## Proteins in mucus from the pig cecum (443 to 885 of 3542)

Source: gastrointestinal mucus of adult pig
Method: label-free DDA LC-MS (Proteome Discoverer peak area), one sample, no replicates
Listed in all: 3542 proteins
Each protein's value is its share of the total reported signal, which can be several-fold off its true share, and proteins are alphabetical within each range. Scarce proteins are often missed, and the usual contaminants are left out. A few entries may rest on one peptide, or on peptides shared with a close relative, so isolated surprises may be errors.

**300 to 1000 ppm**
ACADS (Short-chain-specific acyl-CoA dehydrogenase, mitochondrial); ACTR2 (Actin related protein 2); AHNAK (Uncharacterized protein); ANXA1 (Annexin); APOH (Apolipoprotein H); ARPC4 (Actin-related protein 2/3 complex subunit 4); ARPC5 (Actin-related protein 2/3 complex subunit 5); ATP5F1E (Uncharacterized protein); CAT (Catalase); CD63 (CD63 molecule); CISD1 (Uncharacterized protein); CLTA (Clathrin light chain); CMPK1 (UMP-CMP kinase); CNIH4 (Cornichon family AMPA receptor auxiliary protein 4); COPB2 (Coatomer subunit beta'); CTNNB1 (Catenin beta 1); DLAT (Uncharacterized protein); DNAI1 (Dynein axonemal intermediate chain 1); EIF4A2 (Eukaryotic translation initiation factor 4A2); EPRS (Bifunctional glutamate/proline--tRNA ligase); ERP29 (Endoplasmic reticulum resident protein 29); FAM107A (Uncharacterized protein); FGG (Fibrinogen gamma chain).
FIS1 (Mitochondrial fission 1 protein); FTL (Ferritin light chain); GANAB (Neutral alpha-glucosidase AB); GLUD1 (Glutamate dehydrogenase 1, mitochondrial); GNAI2 (G protein subunit alpha i2); GOT2 (Aspartate aminotransferase); HADHB (Uncharacterized protein); HNRNPH3 (Heterogeneous nuclear ribonucleoprotein H3); KRTCAP2 (Uncharacterized protein); LRPPRC (Leucine rich pentatricopeptide repeat containing); LRRC14 (Leucine rich repeat containing 14); MAN1A1 (Mannosyl-oligosaccharide 1,2-alpha-mannosidase IA); NDUFA10 (NADH dehydrogenase [ubiquinone] 1 alpha subcomplex subunit 10, mitochondrial); NDUFA13 (Uncharacterized protein); NDUFA2 (NADH dehydrogenase [ubiquinone] 1 alpha subcomplex subunit 2); NDUFB10 (NADH:ubiquinone oxidoreductase subunit B10); NDUFB4 (NADH:ubiquinone oxidoreductase subunit B4); NDUFB9 (NADH:ubiquinone oxidoreductase subunit B9); PLA2G2A (Phospholipase A(2)); PPA1 (Pyrophosphatase (inorganic) 1); PRDX3 (Uncharacterized protein); PRDX4 (Peroxiredoxin-4); PTGES3 (Prostaglandin E synthase 3).
SPTBN2 (Spectrin beta chain, non-erythrocytic 2 isoform X2); STIP1 (Stress induced phosphoprotein 1); TBRG4 (FAST kinase domain-containing protein 4); TXN (Thioredoxin).

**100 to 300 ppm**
A0A075B7I5 (Ig-like domain-containing protein); A0A287A3T6 (Ig-like domain-containing protein); A0A287AP95 (Ig-like domain-containing protein); A0A287ARG2 (UBIQUITIN_CONJUGAT_2 domain-containing protein); A0A5G2QCF0 (Trans-Golgi network integral membrane protein 2); A0A5G2QDY6 (Uncharacterized protein); A1BG (Alpha-1B-glycoprotein); AARS (Alanyl-tRNA synthetase); ABCC3 (ATP binding cassette subfamily C member 3); ACAA2 (3-ketoacyl-CoA thiolase, mitochondrial); ACADVL (Acyl-CoA dehydrogenase very long chain); ACAT1 (Acetyl-CoA acetyltransferase 1); ACAT2 (Acetyl-CoA acetyltransferase 2); ACIN1 (Apoptotic chromatin condensation inducer 1); ACLY (ATP-citrate synthase); ACO1 (Aconitase 1); ADAM10 (Disintegrin and metalloproteinase domain-containing protein 10).
AGPS (Alkylglycerone phosphate synthase); AHCY (Adenosylhomocysteinase); AIFM1 (Apoptosis inducing factor mitochondria associated 1); AKR7A2 (Uncharacterized protein); ALDH18A1 (Delta-1-pyrroline-5-carboxylate synthase); ALDH1B1 (Aldehyde dehydrogenase 1 family member B1); ALDH2 (Aldehyde dehydrogenase, mitochondrial); ANKRD22 (Ankyrin repeat domain 22); ANP32B (Uncharacterized protein); ANP32E (Uncharacterized protein); ANXA13 (Annexin); ANXA7 (Annexin); AP2M1 (AP-2 complex subunit mu); APEX1 (DNA-(apurinic or apyrimidinic site) lyase); APMAP (Adipocyte plasma membrane associated protein); ARCN1 (Archain 1); ARMC10 (Uncharacterized protein).
ATL3 (Atlastin GTPase 3); ATP1B3 (Sodium/potassium-transporting ATPase subunit beta); ATP2A1 (Calcium-transporting ATPase); ATP2A3 (Sarcoplasmic/endoplasmic reticulum calcium ATPase 3); ATP2B1 (Calcium-transporting ATPase); ATP2B4 (Calcium-transporting ATPase); ATP5MD (ATP synthase membrane subunit DAPIT); ATP5ME (ATP synthase F(0) complex subunit e, mitochondrial); ATP6V1B2 (Vacuolar proton pump subunit B); ATP8B1 (ATPase phospholipid transporting 8B1); B4GALT1 (Beta-1,4-galactosyltransferase 1); BANF1 (Barrier to autointegration factor 1); BAX (Uncharacterized protein); BDH1 (3-hydroxybutyrate dehydrogenase 1); CAB39 (Calcium-binding protein 39); CAMK2D (Calcium/calmodulin-dependent protein kinase type II subunit delta); CAP1 (Adenylyl cyclase-associated protein).
CAPN1 (Calpain-1 catalytic subunit); CAPN2 (Calpain-2 catalytic subunit); CAPN5 (Calpain 5); CAPZA1 (Uncharacterized protein); CAPZA2 (F-actin-capping protein subunit alpha-2); CASC4 (Cancer susceptibility 4); CAST (Calpastatin); CAV1 (Caveolin); CCDC150 (Coiled-coil domain containing 150); CCT2 (Chaperonin containing TCP1 subunit 2); CCT3 (T-complex protein 1 subunit gamma); CCT4 (T-complex protein 1 subunit delta); CCT5 (Chaperonin containing TCP1 subunit 5); CD151 (CD151 molecule (Raph blood group)); CD82 (CD82 molecule); CDH1 (Uncharacterized protein); CEACAM1 (Carcinoembryonic antigen-related cell adhesion molecule 5 isoform X2).
CHCHD3 (Coiled-coil-helix-coiled-coil-helix domain containing 3); CHCHD6 (MICOS complex subunit); CHP1 (Calcineurin like EF-hand protein 1); CKB (Creatine kinase B-type); CKMT2 (Creatine kinase, mitochondrial 2); CLDN3 (Uncharacterized protein); CLINT1 (Clathrin interactor 1); CLPTM1 (CLPTM1 regulator of GABA type A receptor forward trafficking); CLTB (Clathrin light chain); CNDP2 (Carnosine dipeptidase 2); COMT (Catechol O-methyltransferase); COMTD1 (Catechol O-methyltransferase domain-containing protein 1); COPB1 (Coatomer subunit beta); COPG1 (Coatomer protein complex subunit gamma 1); COPS4 (COP9 signalosome complex subunit 4); CORO1B (Coronin); COX5A (Cytochrome c oxidase subunit 5A).
COX7A1 (Cytochrome c oxidase subunit 7A1, mitochondrial); COX7A2 (Uncharacterized protein); COX7B (Cytochrome c oxidase subunit 7B); CPNE8 (Copine-8); CSDE1 (Cold shock domain containing E1); CSNK1A1 (Casein kinase I isoform alpha); CSTB (Cystatin-B); CTNND1 (Catenin delta 1); CTRL (Chymotrypsin like); CYB5R3 (NADH-cytochrome b5 reductase 3); CYBA (Cytochrome b-245 light chain); CYP2J34 (Cytochrome P450 2J2); DAD1 (Dolichyl-diphosphooligosaccharide--protein glycosyltransferase subunit DAD1); DARS (Aspartyl-tRNA synthetase); DDX17 (DEAD-box helicase 17); DDX21 (DEAD (Asp-Glu-Ala-Asp) box helicase 21); DDX39A (DExD-box helicase 39A).
DDX39B (Spliceosome RNA helicase DDX39B); DDX5 (DEAD-box helicase 5); DDX6 (DEAD (Asp-Glu-Ala-Asp) box helicase 6); DHRS11 (Uncharacterized protein); DMD (Dystrophin); DNAJA2 (DnaJ heat shock protein family (Hsp40) member A2); DNM2 (Dynamin 2); DPYSL2 (Dihydropyrimidinase like 2); DUOX2 (Dual oxidase 2); ECHS1 (Enoyl-CoA hydratase, mitochondrial); EDF1 (Endothelial differentiation related factor 1); EEF1B (Elongation factor 1-beta); EEF1D (Eukaryotic translation elongation factor 1 delta); EEF1E1 (Uncharacterized protein); EIF2S1 (Eukaryotic translation initiation factor 2 subunit 1); EIF3A (Eukaryotic translation initiation factor 3 subunit A); EIF3B (Eukaryotic translation initiation factor 3 subunit B).
EIF3E (Eukaryotic translation initiation factor 3 subunit E); EIF4A3 (Eukaryotic initiation factor 4A-III); EIF4G1 (Eukaryotic translation initiation factor 4 gamma 1); EIF5A (Uncharacterized protein); EIF6 (Eukaryotic translation initiation factor 6); ENO3 (Beta-enolase); EPX (Eosinophil peroxidase); ERMP1 (Endoplasmic reticulum metallopeptidase 1); ETFB (Electron transfer flavoprotein subunit beta); ETFDH (Electron transfer flavoprotein-ubiquinone oxidoreductase, mitochondrial); ETHE1 (ETHE1 persulfide dioxygenase); FABP3 (Fatty acid-binding protein, heart); FAM120A (Family with sequence similarity 120A); FAM234A (Family with sequence similarity 234 member A); FEN1 (Flap endonuclease 1); FGB (Fibrinogen beta chain); FH (Fumarate hydratase, mitochondrial).
FKBP4 (Uncharacterized protein); FMC1-LUC7L2 (FMC1-LUC7L2 readthrough); FN1 (Fibronectin 1); G3BP1 (G3BP stress granule assembly factor 1); GALE (UDP-glucose 4-epimerase); GALM (Galactose mutarotase); GALNT4 (Uncharacterized protein); GALNT7 (Polypeptide N-acetylgalactosaminyltransferase); GATD3A (Glutamine amidotransferase class 1 domain containing 3); GBP2 (Uncharacterized protein); GGT1 (Glutathione hydrolase 1 proenzyme); GHITM (Growth hormone-inducible transmembrane protein); GLRX (Glutaredoxin-1); GLRX3 (Glutaredoxin 3); GMDS (GDP-mannose 4,6-dehydratase); GMFB (Glia maturation factor); GMFG (Glia maturation factor).
GNA11 (Guanine nucleotide-binding protein subunit alpha-11); GNAI1 (G protein subunit alpha i1); GNAI3 (G protein subunit alpha i3); GOLGB1 (Golgin B1); GOLPH3L (Golgi phosphoprotein 3 like); GORASP2 (Golgi reassembly stacking protein 2); GOT1 (Aspartate aminotransferase, cytoplasmic); GPA33 (Glycoprotein A33); GPD1L (Glycerol-3-phosphate dehydrogenase); GPD2 (Glycerol-3-phosphate dehydrogenase 2); GSTO1 (Glutathione S-transferase omega-1); GZMA (Granzyme A); H2AFY (H2A histone family member Y); HACD3 (Very-long-chain (3R)-3-hydroxyacyl-CoA dehydratase); HDAC1 (Histone deacetylase 1); HDAC2 (Histone deacetylase 2); HDGF (Heparin binding growth factor).
HDGFL3 (HDGF like 3); HKDC1 (Hexokinase domain containing 1); HMGB1 (High mobility group protein B1); HMGCS1 (3-hydroxy-3-methylglutaryl-CoA synthase 1); HNRNPC (Heterogeneous nuclear ribonucleoproteins C1/C2 isoform X1); HNRNPD (Heterogeneous nuclear ribonucleoprotein D); HNRNPDL (Heterogeneous nuclear ribonucleoprotein D like); HNRNPR (Heterogeneous nuclear ribonucleoprotein R); HNRNPUL2 (Uncharacterized protein); HRG (Uncharacterized protein); HSD17B10 (Hydroxysteroid 17-beta dehydrogenase 10); HSD17B4 (Hydroxysteroid 17-beta dehydrogenase 4); HSPA4 (Heat shock protein family A (Hsp70) member 4); HSPH1 (Heat shock protein 105 kDa isoform 1); HYOU1 (Hypoxia up-regulated 1); I3LI30 (Ig-like domain-containing protein); I3LLP2 (Alpha-amylase).
IDH3A (Isocitrate dehydrogenase); IDH3B (Isocitrate dehydrogenase); ILF2 (Interleukin enhancer-binding factor 2); IQGAP2 (IQ motif containing GTPase activating protein 2); IST1 (IST1 factor associated with ESCRT-III); ITGA6 (Integrin subunit alpha 6); ITPR3 (Inositol 1,4,5-trisphosphate receptor type 3); JAK2 (Tyrosine-protein kinase); KARS (Lysine--tRNA ligase); KHDRBS1 (KH RNA binding domain containing, signal transduction associated 1); KHSRP (KH-type splicing regulatory protein); KIF5B (Kinesin-like protein); KTN1 (Kinectin 1); LAMP1 (Uncharacterized protein); LGALS1 (Galectin); LMAN1 (Lectin, mannose binding 1); LOC100153446 (Alpha-amylase).
LOC100622246 (Carbonyl reductase (NADPH)); LOC100624590 (RNA helicase); LOC100624891 (UDP-glucuronosyltransferase); LOC100738425 (Multidrug resistance-associated protein 4); LOC110255845 (Uncharacterized protein); LOC110260088 (Eukaryotic translation initiation factor 3 subunit C); LRRC59 (Leucine rich repeat containing 59); LSS (Terpene cyclase/mutase family member); LUC7L (LUC7 like); LUC7L3 (LUC7 like 3 pre-mRNA splicing factor); MAL2 (MAL2 proteolipid protein); MANF (Uncharacterized protein); MAOB (Amine oxidase); MAPK1 (Mitogen-activated protein kinase); MAPK3 (Mitogen-activated protein kinase 3); MARS (Methionyl-tRNA synthetase); MCU (Mitochondrial calcium uniporter).
MISP (Mitotic spindle positioning); MLEC (Uncharacterized protein); MPC2 (Mitochondrial pyruvate carrier); MRPL10 (Mitochondrial ribosomal protein L10); MRPS35 (MRP-S28 domain-containing protein); MT-CO1 (Cytochrome c oxidase subunit 1); MT-ND4 (NADH-ubiquinone oxidoreductase chain 4); MTHFD1 (Methylenetetrahydrofolate dehydrogenase, cyclohydrolase and formyltetrahydrofolate synthetase 1); MTX1 (Metaxin-1); MUC5AC (Uncharacterized protein); MYBBP1A (MYB binding protein 1a); MYO1A (Myosin IA); MYO7B (Myosin VIIB); NACA (Uncharacterized protein); NAP1L1 (Nucleosome assembly protein 1 like 1); NAPA (NSF attachment protein alpha); NASP (Nuclear autoantigenic sperm protein).
NDRG1 (N-myc downstream regulated 1); NDUFC2 (NADH dehydrogenase ubiquinone 1 subunit C2); NDUFS4 (NADH:ubiquinone oxidoreductase subunit S4); NDUFS5 (Uncharacterized protein); NDUFV1 (NADH dehydrogenase [ubiquinone] flavoprotein 1, mitochondrial); NDUFV2 (Uncharacterized protein); NDUFV3 (Uncharacterized protein); NME1 (Nucleoside diphosphate kinase); NPEPPS (Aminopeptidase puromycin sensitive); NSF (N-ethylmaleimide sensitive factor, vesicle fusing ATPase); NT5DC1 (5'-nucleotidase domain containing 1); NUDC (CS domain-containing protein); NUMA1 (Nuclear mitotic apparatus protein 1); OGDHL (Oxoglutarate dehydrogenase like); ORM1 (Alpha-1-acid glycoprotein); P15980 (SLA class II histocompatibility antigen, DQ haplotype C alpha chain); P15981 (SLA class II histocompatibility antigen, DQ haplotype D alpha chain).
PABPC1 (Polyadenylate-binding protein); PABPC4 (Polyadenylate-binding protein); PCCB (Propionyl-CoA carboxylase beta chain, mitochondrial); PCK2 (Phosphoenolpyruvate carboxykinase 2, mitochondrial); PDHA1 (Pyruvate dehydrogenase E1 component subunit alpha, somatic form, mitochondrial); PDHB (Uncharacterized protein); PDXDC1 (Pyridoxal dependent decarboxylase domain containing 1); PFKL (6-phosphofructokinase); PGD (6-phosphogluconate dehydrogenase, decarboxylating); PHPT1 (14 kDa phosphohistidine phosphatase); PICALM (Phosphatidylinositol binding clathrin assembly protein); PITPNB (Phosphatidylinositol transfer protein beta); PKP2 (Plakophilin 2); PKP3 (Plakophilin 3); PLG (Plasminogen); PMM2 (Uncharacterized protein); POF1B (POF1B actin binding protein).
POR (NADPH--cytochrome P450 reductase); PPIC (Peptidylprolyl isomerase C); PPIH (Peptidylprolyl isomerase H); PPP1CA (Serine/threonine-protein phosphatase); PPP2R1A (Serine/threonine-protein phosphatase 2A 65 kDa regulatory subunit A alpha isoform); PRKCSH (Glucosidase 2 subunit beta isoform 2); PRPF8 (Pre-mRNA processing factor 8); PRXL2A (Peroxiredoxin like 2A); PSMA5 (Proteasome subunit alpha type); PSMB1 (Proteasome subunit beta); PSMC4 (Proteasome 26S subunit, ATPase 4); PSMD6 (Proteasome 26S subunit, non-ATPase 6); PSPC1 (Paraspeckle component 1); PTBP3 (Polypyrimidine tract binding protein 3); PTMA (Prothymosin alpha); PYGL (Uncharacterized protein); PYGM (Glycogen phosphorylase, muscle associated).
PZP (Uncharacterized protein); QARS (Glutamine--tRNA ligase); RAB13 (Uncharacterized protein); RAB25 (RAB25, member RAS oncogene family); RAB35 (Uncharacterized protein); RAB6A (RAB6A, member RAS oncogene family); RAB7A (RAB7A, member RAS oncogene family); RAB8A (Uncharacterized protein); RAB8B (RAB8B, member RAS oncogene family); RALA (RAS like proto-oncogene A); RALB (RAS like proto-oncogene B); RALY (RALY heterogeneous nuclear ribonucleoprotein); RBM39 (RNA binding motif protein 39); RBMX (RNA binding motif protein X-linked); RCC2 (Regulator of chromosome condensation 2); RDH11 (Uncharacterized protein); RER1 (Protein RER1).
RHOA (Ras homolog family member A); RHOG (Rho-related GTP-binding protein RhoG); RPL30 (60S ribosomal protein L30); RPL35A (Uncharacterized protein); RPL37A (Uncharacterized protein); RPL39 (Uncharacterized protein); RPS10 (Uncharacterized protein); RPS15A (Ribosomal protein S15a); RPS26 (Small ribosomal subunit protein eS26); RPS6KA1 (Ribosomal protein S6 kinase); RPS6KA3 (Ribosomal protein S6 kinase A3); RTCB (tRNA-splicing ligase RtcB homolog); RTN3 (Reticulon); RTRAF (Uncharacterized protein); S100A10 (Protein S100-A10); S100A13 (Protein S100-A13); S100A9 (Uncharacterized protein).
SACM1L (Phosphatidylinositide phosphatase SAC1 isoform 1); SAP18 (Histone deacetylase complex subunit SAP18); SAR1B (Small COPII coat GTPase SAR1B); SDF4 (Stromal cell derived factor 4); SDHB (Succinate dehydrogenase [ubiquinone] iron-sulfur subunit, mitochondrial); SEC22B (SEC22 homolog B, vesicle trafficking protein (gene/pseudogene)); SEPTIN11 (Septin 11); SERBP1 (Plasminogen activator inhibitor 1 RNA-binding protein isoform 1); SERPINB6 (Serpin B6); SF3B2 (Splicing factor 3b subunit 2); SF3B3 (Splicing factor 3B subunit 3); SGPL1 (Sphingosine-1-phosphate lyase 1); SH3BGRL2 (SH3 domain binding glutamate rich protein like 2); SLA-DMA (Major histocompatibility complex, class II, DM alpha); SLA-DMB (MHC class II, DM beta); SLA-DRA1 (MHC class II antigen); SLC12A2 (Solute carrier family 12 member 2).
SLC25A1 (Solute carrier family 25 member 1); SLC25A13 (Solute carrier family 25 member 13); SLC25A23 (Solute carrier family 25 member 23); SMARCA5 (SWI/SNF related, matrix associated, actin dependent regulator of chromatin, subfamily a, member 5); SNAP23 (Synaptosomal-associated protein); SNRPD3 (Uncharacterized protein); SNRPG (Small nuclear ribonucleoprotein G); SOD2 (Superoxide dismutase); SORD (Sorbitol dehydrogenase); SRI (Sorcin); SRRT (Serrate, RNA effector molecule); ST13 (ST13 Hsp70 interacting protein); ST6GALNAC6 (Uncharacterized protein); STIM1 (Stromal interaction molecule 1); STOM (Stomatin); SUCLG2 (Succinate--CoA ligase); SUMO2 (Small ubiquitin-related modifier 2).
SYNCRIP (Synaptotagmin binding cytoplasmic RNA interacting protein); SYPL1 (Synaptophysin like 1); TARDBP (TAR DNA binding protein); TARS (Threonyl-tRNA synthetase); TBL1XR1 (F-box-like/WD repeat-containing protein TBL1XR1 isoform 1); TCP1 (Uncharacterized protein); TES (Testin); TFRC (Transferrin receptor protein 1); TLN1 (Talin 1); TM9SF3 (Transmembrane 9 superfamily member); TM9SF4 (Transmembrane 9 superfamily member); TMED10 (Transmembrane emp24 domain-containing protein 10); TMEM30A (Cell cycle control protein); TMEM33 (Transmembrane protein 33); TMEM43 (Transmembrane protein 43); TMEM45B (Transmembrane protein 45B); TMOD3 (Uncharacterized protein).
TOP1 (DNA topoisomerase I); TPM1 (Tropomyosin alpha-1 chain); TPM2 (Uncharacterized protein); TTR (Transthyretin); U2AF1 (Splicing factor U2AF 35 kDa subunit); UBA1 (Ubiquitin like modifier activating enzyme 1); UBE3A (Ubiquitin-protein ligase E3A); UQCRFS1 (Cytochrome b-c1 complex subunit Rieske, mitochondrial); UQCRQ (Ubiquinol-cytochrome c reductase complex III subunit VII); USO1 (USO1 vesicle transport factor); USP5 (Ubiquitin specific peptidase 5); VAPA (VAMP associated protein A); VARS (GST C-terminal domain-containing protein); VKORC1 (Vitamin K epoxide reductase complex subunit 1); VPS29 (VPS29 retromer complex component); WDR1 (WD repeat domain 1); XPO1 (Exportin 1).
YBX1 (Y-box binding protein 1); ZC3H18 (Zinc finger CCCH-type containing 18).